## Zc3h10 Zinc finger CCCH domain-containing protein 10, Mus musculus

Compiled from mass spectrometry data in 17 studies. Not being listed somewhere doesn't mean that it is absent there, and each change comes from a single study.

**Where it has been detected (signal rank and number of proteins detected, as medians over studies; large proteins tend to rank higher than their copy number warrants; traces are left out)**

- MIN6 cells — rank 560 of 8300 (1 study)
- E0771 cells — rank 3100 of 6000 (1 study)
- activated CD4+ T cells — rank 2700 of 4400 (1 study)
- pluripotent stem cells — rank 3800 of 7000 (1 study)
- hepatoma cells — rank 4600 of 8600 (1 study)
- embryonic stem cells — rank 4500 of 6600 (2 studies, 4100 to 4800)
- CD4+ T cells — rank 4900 of 7100 (1 study)
- spermatogonia — rank 5000 of 7300 (1 study)

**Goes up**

- primary B cells from mouse lymph nodes; activated vs naive: 3.5× (n=3)

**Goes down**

- mouse embryonic stem cell-derived gastruloids; 96 h vs 0 h: quantified only in 0 h (n=3)
- mouse embryonic stem cell-derived gastruloids; 120 h vs 0 h: quantified only in 0 h (n=3)
- cultured primary mouse mast cells; IgE, IL-4 and IL-33 vs untreated: 1.7× (n=4)
- primary hepatocytes isolated from liver of adult male C57BL/6NTac mice and 2D-cultured vs liver of adult male C57BL/6NTac mice; 24 h 2D culture of primary hepatocytes vs whole liver: 1.7× (n=8)

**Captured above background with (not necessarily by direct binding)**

- anti-GR ChIP pull-downs from mouse embryonic fibroblasts; anti-GR pull-down vs IgG pull-down, in wild-type cells: quantified only in wild-type GR (n=3)
- anti-KLF5 and control IgG immunoprecipitations from mouse E14 embryonic stem cells; KLF5 antibody pull-down vs IgG control: quantified only in ESC KLF5 (n=3)
- streptavidin pull-downs with biotinylated RNA oligonucleotides from lysate of mouse NSC-34 cells; Biotin-pd7SK pull-down vs scrambled Biotin-scr control: quantified only in 7SK pull-down (n=3)
- anti-E2f4 and control IgG immunoprecipitates from mouse p19/Nras cells; E2f4 antibody pull-down vs control IgG pull-down, in Trim33 wild-type cells: quantified only in WT E2f4 IP (n=3)
- anti-KLF5 and control IgG immunoprecipitations from mouse trophoblast stem cells; KLF5 antibody pull-down vs IgG control: quantified only in TSC KLF5 (n=3)